Title: Proteins in the detergent-soluble membrane and matrix fraction of Tetrahymena thermophila cilia

Cilia were detached from living Tetrahymena thermophila cells with the anesthetic dibucaine and treated with DSSO, a membrane-permeable cross-linker that joins nearby lysines. The membrane and soluble matrix proteins were then extracted with the mild detergent NP-40, and the insoluble axonemes, the microtubule core of the cilium, were spun out. The extract was digested with trypsin and measured before cross-linked peptides were enriched, so the list reflects which proteins are present rather than which ones are cross-linked.

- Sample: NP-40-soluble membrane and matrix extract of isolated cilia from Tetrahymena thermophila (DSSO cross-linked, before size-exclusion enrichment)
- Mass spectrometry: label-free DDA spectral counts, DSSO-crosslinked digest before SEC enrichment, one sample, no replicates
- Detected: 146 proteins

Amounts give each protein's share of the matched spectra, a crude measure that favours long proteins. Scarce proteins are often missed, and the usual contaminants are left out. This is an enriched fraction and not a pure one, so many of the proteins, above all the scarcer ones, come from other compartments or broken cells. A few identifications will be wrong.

EF1A: 2.9%; TTHERM_01125120 (Immobilization antigen): 2.3%; SPATA5: 2%; SerH: 2%; TrkA: 2%; MRNC57: 1.8%; PGM1: 1.5%; EARS: 1.4%; NPEPL1/LAP3: 1.2%; CMBL: 1.2%; SARS: 1.2%; TUBB: 1.2%; UBA15: 1.1%; IFT172: 1.1%; MRNC39: 0.93%; GNPDA1/2: 0.93%; IFT74: 0.93%; TFA: 0.93%; CASC1: 0.93%; CFAP36-1: 0.93%.
HSPA4: 0.84%; QARS: 0.84%; CAND1/2: 0.84%; TTHERM_00353280 (Adenosylhomocysteinase (EC 3.3.1.1) one-carbon metabolic process): 0.84%; TUBA: 0.84%; TTHERM_000929569 (Uncharacterized protein): 0.74%; ETHE1: 0.74%; RAB7: 0.74%; TTHERM_01015890 (Calmodulin-domain kinase): 0.74%; PGI1: 0.74%; TTHERM_00624780 (Xaa-pro aminopeptidase, putative): 0.74%; HSP90AA1: 0.74%; TTHERM_00760600 (Proline iminopeptidase (PIP) (EC 3.4.11.5) (Prolyl aminopeptidase)): 0.65%; TTHERM_00821790 (HECT domain ubiquitin transferase): 0.65%; TTHERM_00421060 (Transmembrane protein, putative): 0.65%; RPL2: 0.65%; KARS: 0.65%; BBC23: 0.65%; TRS1: 0.65%; PYK1: 0.56%.
ACT1: 0.56%; TTHERM_00218310 (Calmodulin-domain kinase): 0.56%; RRM59: 0.56%; AIMP1: 0.56%; RRS1: 0.56%; VPS42: 0.56%; UBC52: 0.56%; EEF1family: 0.56%; CFAP44-2: 0.56%; AK1-1: 0.56%; EFhand-10: 0.56%; TTHERM_00047660 (Thioredoxin glutathione reductase cell redox homeostasis): 0.56%; TTHERM_00522430 (Calcium-translocating P-type ATPase, PMCA-type protein): 0.56%; EMLfamily-1: 0.47%; IFT52: 0.47%; TTHERM_00864870 (MmgE/PrpD family protein): 0.47%; RPL13: 0.47%; TTHERM_000584709 (Kinase domain protein): 0.47%; RPP0: 0.47%; ME1/2/3: 0.47%.
HSP90: 0.47%; TTHERM_00011440 (Peptidase family M49 protein): 0.47%; TTHERM_00678170 (Phosphoserine transaminase (EC 2.6.1.52) L-serine biosynthetic process): 0.47%; PRKACA-1: 0.47%; ACO1-2: 0.47%; TTHERM_00171630 (Riboflavin kinase (EC 2.7.1.26) FMN biosynthetic process): 0.47%; TTHERM_00502720 (Transmembrane protein, putative): 0.47%; TTHERM_00766400 (PfpI family intracellular protease): 0.47%; TTHERM_00382380 (AMP-binding enzyme family protein): 0.47%; TTHERM_00962060 (Aldo/keto reductase family oxidoreductase potassium ion transport): 0.47%; AARS: 0.47%; TTHERM_00550700 (Importin protein protein import into nucleus): 0.37%; TTHERM_00069300 (Plasma-membrane choline transporter): 0.37%; UBA1: 0.37%; TTHERM_00558300 (Cystathionine beta-synthase (EC 4.2.1.22) cysteine biosynthetic process from serine): 0.37%; TTHERM_00445980 (Metallopeptidase family M24 protein): 0.37%; PACRG-1: 0.37%; PPP2R5family: 0.37%; CAPN-1: 0.37%; GPM1: 0.37%.
GRL1: 0.37%; TTHERM_00825190 (Serine/Threonine kinase domain protein): 0.37%; TTHERM_00191630 (MFS transporter): 0.37%; TTHERM_00475080 (Peptidase M1 family aminopeptidase): 0.37%; AK1-3: 0.37%; GST13: 0.37%; TTHERM_00105580 (Uncharacterized protein): 0.37%; TTHERM_00971710 (Thioredoxin family protein): 0.37%; TTHERM_00429910 (CTP:phosphoethanolamine cytidylyltransferase (EC 2.7.7.14) phosphatidylethanolamine biosynthetic process): 0.37%; NARS: 0.37%; KdB1: 0.37%; FARSB: 0.37%; TTHERM_00494849 (Uncharacterized protein): 0.37%; TTHERM_00657230 (Uncharacterized protein): 0.37%; TTC12/28/31: 0.37%; CAT1: 0.37%; TTHERM_00442770 (cGMP-dependent protein kinase (EC 2.7.11.12)): 0.37%; TTHERM_00146410 (Elongation factor Tu protein): 0.37%; TTHERM_00069400 (NPL4 family protein): 0.37%; SKP1: 0.37%.
NDC1: 0.37%; LMLN: 0.37%; IFT22: 0.37%; TTHERM_00189080 (Rab GDP dissociation inhibitor protein transport): 0.37%; IFT121: 0.28%; TCB1: 0.28%; TTHERM_00569310 (Glutathione S-transferase, amine-terminal domain protein" glutathione metabolic process): 0.28%; TTHERM_00688570 (Amine-terminal domain alanine racemase): 0.28%; ARF1: 0.28%; CCT6: 0.28%; CIT1: 0.28%; CSN1: 0.28%; ENO1: 0.28%; GRL7: 0.28%; TTHERM_00046970 (CS domain protein): 0.28%; TTHERM_00052420 (Asparagine synthase (glutamine-hydrolyzing) (EC 6.3.5.4) asparagine biosynthetic process): 0.28%; TTHERM_01222600 (Thioredoxin glutathione reductase cell redox homeostasis): 0.28%; HSP70: 0.28%; VPS41: 0.28%; RPS10: 0.28%.
COQ5: 0.28%; GRS1: 0.28%; TUB/TULP: 0.28%; DYH2: 0.28%; EEF2: 0.28%; EMAP5/6-1: 0.28%; IFT144: 0.28%; DRH29: 0.28%; FLP7: 0.28%; FTT18: 0.28%; TTHERM_00616340 (Serine/threonine-protein phosphatase 2A 65 kDa regulatory subunit A alpha): 0.28%; TTHERM_00131180 (Alix V-shaped domain binding to HIV protein): 0.28%; MRNC43: 0.28%; PABC: 0.28%; TTHERM_00105520 (cGMP-dependent protein kinase (EC 2.7.11.12)): 0.28%; TTHERM_00048970 (SCP-like extracellular protein): 0.28%; TGP1: 0.28%; IFT80: 0.28%; IFT81: 0.28%; ILS1: 0.28%.
TTHERM_00187270 (AMP-binding enzyme family protein): 0.28%; TTHERM_00106820 (Microtubule-associated protein Jupiter): 0.28%; TTHERM_00052400 (Cystathionine beta-lyase/cystathionine gamma-synthase transsulfuration): 0.28%; TTHERM_00047700 (Ubiquitinyl hydrolase 1 (EC 3.4.19.12) protein deubiquitination): 0.28%; TTHERM_00245080 (Ubiquitin carboxyl-terminal hydrolase (EC 3.4.19.12) ubiquitin-dependent protein catabolic process): 0.28%; THB1: 0.28%.

The surface immobilization antigens, including SerH, rank near the top, as expected for a ciliary membrane extract. Intraflagellar transport proteins (IFT172, IFT74, IFT121) represent the ciliary matrix, and tubulins are also detected. Translation elongation factor 1A and several aminoacyl-tRNA synthetases are prominent, which may be genuine ciliary matrix content or carry-over of cytoplasm during isolation. Values are each protein's share of the spectra in a single sample, not absolute amounts.